**B3KNK4 (Phosphatidate cytidylyltransferase), Homo sapiens**

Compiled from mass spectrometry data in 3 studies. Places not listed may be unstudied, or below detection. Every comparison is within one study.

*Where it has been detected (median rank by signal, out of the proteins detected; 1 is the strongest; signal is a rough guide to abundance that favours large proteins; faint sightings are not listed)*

- blood platelets — rank 1200 of 4100 (1 study)
- T24 cells — rank 3300 of 5700 (1 study)
- THP-1 cells — rank 3300 of 4800 (1 study)